Mus musculus Zinc finger FYVE domain-containing protein 26 (Zfyve26)

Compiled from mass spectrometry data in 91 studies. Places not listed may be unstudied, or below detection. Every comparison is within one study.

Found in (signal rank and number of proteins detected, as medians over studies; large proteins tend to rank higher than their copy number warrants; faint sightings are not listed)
fetal liver HSPCs | rank 1100 of 3800 (1 study)
calvaria | rank 1200 of 4600 (1 study)
pelvis | rank 1400 of 6100 (1 study)
forearm bone | rank 1500 of 6400 (1 study)
femur | rank 1600 of 6200 (1 study)
alveolar macrophages | rank 1600 of 4000 (1 study)
BV-2 cells | rank 2100 of 6200 (3 studies, 840 to 4800)
cortical GFP-negative cells | rank 1700 of 3900 (2 studies, 1200 to 2300)
osteoclasts | rank 1700 of 3400 (1 study)
full-grown oocytes | rank 2000 of 3800 (2 studies, 1600 to 2400)
blastocyst | rank 2100 of 4200 (1 study)
spermatocytes | rank 2800 of 7000 (1 study)
B cells | rank 2800 of 6800 (2 studies, 1700 to 3800)
mast cells | rank 2700 of 6600 (1 study)
mini-oocytes | rank 2800 of 6000 (1 study)
microglia | rank 3100 of 7400 (1 study)
MH22a cells | rank 2900 of 6300 (1 study)
induced regulatory T cells | rank 2300 of 3800 (1 study)
activated B cells | rank 3300 of 7800 (2 studies, 1700 to 4900)
spinal cord macrophages | rank 3500 of 8400 (1 study)
ML-1 cells | rank 3200 of 7000 (1 study)
embryo head | rank 3400 of 7400 (1 study)
naive CD4+ T cells | rank 2700 of 4500 (1 study)
spermatogonia | rank 3400 of 7300 (1 study)
testis | rank 3200 of 6600 (4 studies, 790 to 4300)
colon epithelial cells | rank 2900 of 5400 (2 studies, 1300 to 4600)
preosteoclasts | rank 3000 of 5600 (1 study)
round spermatids | rank 3400 of 6100 (2 studies, 3200 to 3500)
bone marrow-derived macrophages | rank 3800 of 7800 (3 studies, 1400 to 3800)
γδT17 cells | rank 3400 of 6100 (1 study)
podocytes | rank 3800 of 7400 (1 study)
activated CD4+ T cells | rank 3000 of 4400 (1 study)
hepatocytes | rank 4000 of 7700 (2 studies, 3500 to 4600)
liver-recruited macrophages | rank 3200 of 4600 (1 study)
MutuDC cells | rank 3700 of 6400 (1 study)
kidney | rank 4400 of 8600 (2 studies, 4200 to 4600)
E0771 cells | rank 3700 of 6000 (1 study)
liver | rank 4100 of 7300 (10 studies, middle half 3900 to 4600)
cortical neurons | rank 4400 of 8600 (1 study)
MIN6 cells | rank 4500 of 8300 (1 study)
blood progenitor cells | rank 4600 of 8300 (1 study)
embryonic fibroblasts | rank 4800 of 8200 (3 studies, 3900 to 5300)
retina | rank 4600 of 7300 (1 study)
bone marrow inflammatory monocytes | rank 4400 of 6700 (1 study)
cerebral cortex | rank 4500 of 6600 (1 study)
embryonic stem cells | rank 4700 of 7200 (5 studies, 3200 to 5000)
B16-F10 cells | rank 4700 of 7400 (1 study)
fibroblasts | rank 5000 of 7900 (1 study)
prefrontal cortex | rank 4500 of 6400 (1 study)
visceral adipose tissue | rank 5200 of 8700 (1 study)
Th2 cells | rank 4800 of 7200 (1 study)
lung fibroblasts | rank 4800 of 7100 (1 study)
lung | rank 5100 of 7900 (2 studies, 4500 to 5700)
C2C12 cells | rank 4900 of 7200 (1 study)
thalamus | rank 5400 of 8800 (1 study)
subcutaneous adipose tissue | rank 5400 of 8700 (1 study)
primary neurons | rank 5700 of 9200 (1 study)
brown adipose tissue | rank 5400 of 7900 (1 study)
forebrain | rank 5300 of 7600 (1 study)
glomeruli | rank 6000 of 9700 (1 study)
gonadal white adipocytes | rank 5300 of 7600 (1 study)
brain | rank 5900 of 9400 (3 studies, 5200 to 5900)
striatum | rank 5900 of 8800 (1 study)

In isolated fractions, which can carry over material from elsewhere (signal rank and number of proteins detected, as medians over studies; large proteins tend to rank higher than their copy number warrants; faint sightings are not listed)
bone marrow, cytoplasm | rank 1900 of 7300 (1 study)

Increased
membrane fraction of bone marrow cells from INR leukemic mice co-cultured with bone marrow endothelial cells; Compound 27 Elovl1 inhibitor (7 days) vs vehicle: 1.7x (n=3)
mouse EPP2 pancreatic cancer cells with doxycycline-induced Cas9; 50 nM rapamycin (40 h) vs DMSO in Ctu1 knockout cells: 1.5x (n=5)
mouse EPP2 pancreatic cancer cells with doxycycline-induced Cas9; 50 nM rapamycin (40 h) vs DMSO in Elp3 knockout cells: 1.6x (n=5)
cytoplasmic fraction of livers from 3-month-old C57BL/6 mice; hepatocyte-specific Atg7 knockout vs control: 2.6x
spleen of C57BL/6J mice; 4 weeks vs 1 week of age: 1.5x (n=10)

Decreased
splenic follicular B cells from mice, sorted and activated in culture with anti-IgM and IL-4 for 24 h; Myc knockout vs control: 1.8x (n=3)
primary B cells from mouse lymph nodes, activated in culture; LPS + IL-4 stimulation vs naive: 1.9x (n=3)
primary B cells from mouse lymph nodes; activated vs naive: 3.7x (n=3)
CD19+ B cells sorted from lymph nodes of adult C57BL/6 mice; LPS and IL-4 (24 h) vs naive: 1.6x (n=3)
B cells purified from lymph nodes of adult C57BL/6 mice; anti-CD40 (40 h) vs naive: 2.4x (n=3)
B cells purified from lymph nodes of adult C57BL/6 mice; anti-CD40 + IL-4 (40 h) vs naive: 2.1x (n=3)
B cells purified from lymph nodes of adult C57BL/6 mice; anti-IgM (40 h) vs naive: 2.5x (n=3)
B cells purified from lymph nodes of adult C57BL/6 mice; anti-IgM + anti-CD40 (40 h) vs naive: 1.9x (n=3); this study has 2 more such comparisons
EpCAM+ colonic epithelial cells sorted from distal colon of C57BL/6 mice; wild-type C. rodentium-attached cells (6 dpi) vs uninfected: 1.5x (n=3)
EpCAM+ colonic epithelial cells sorted from distal colon of C57BL/6 mice; CRM12 C. rodentium-attached cells (6 dpi) vs uninfected: 1.6x (n=3)
cultured primary mouse mast cells; IgE and IL-4 vs untreated: 1.6x (n=4)
oocytes isolated from mouse ovaries; postnatal day 10 vs day 5: 1.9x (n=6)
sorted male germ cells from mouse testis; zygotene vs leptotene spermatocytes: 2.3x (n=3)

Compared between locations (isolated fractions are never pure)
Mus musculus; GFP-positive interneurons vs GFP-negative cells, both sham: 5.6x higher (n=6)
Mus musculus nuclear extract; kidney vs liver, ZT4: 1.9x lower (n=3)
Mus musculus nuclear extract; kidney vs liver, ZT7: 1.6x lower (n=3)

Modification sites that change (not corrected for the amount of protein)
S1869 phosphorylation (Q5DU37): mouse Ba/F3 pro-B cells expressing JAK2; JAK2 V617F vs wild-type JAK2, both untreated: quantified only in WT untreated (n=4)
S1883 phosphorylation (Q5DU37): mouse 3T3-L1 adipocytes differentiated in culture; dexamethasone vs untreated, both insulin-stimulated: 1.8x lower (n=4)
S1883 phosphorylation (Q5DU37): mouse 3T3-L1 adipocytes differentiated in culture; dexamethasone vs untreated, both unstimulated: 2x lower (n=4)
S605 phosphorylation (Q5DU37): mouse 3T3-L1 adipocytes differentiated in culture; dexamethasone vs untreated, both unstimulated: 1.9x lower (n=4)
S605 phosphorylation (Q5DU37): mouse 3T3-L1 adipocytes differentiated in culture; TNF vs untreated, both unstimulated: 4.1x lower (n=4)
S605 phosphorylation (Q5DU37): mouse NIH3T3 cell clones stably expressing human Erk1; day 3 vs day 1 after plating, wild-type Erk1: 1.8x lower (n=3)
S607 phosphorylation (Q5DU37): mouse 3T3-L1 adipocytes differentiated in culture; dexamethasone vs untreated, both unstimulated: 2.5x lower (n=4)
S607 phosphorylation (Q5DU37): mouse 3T3-L1 adipocytes differentiated in culture; TNF vs untreated, both unstimulated: 6.1x lower (n=4)
S609 phosphorylation (Q5DU37): mouse Ba/F3 pro-B cells expressing JAK2; ruxolitinib and EPO vs EPO alone, wild-type JAK2: quantified only in WT RUX+EPO (n=4)
S609 phosphorylation (Q5DU37): mouse NIH3T3 cell clones stably expressing human Erk1; day 3 vs day 1 after plating, wild-type Erk1: 1.8x lower (n=3)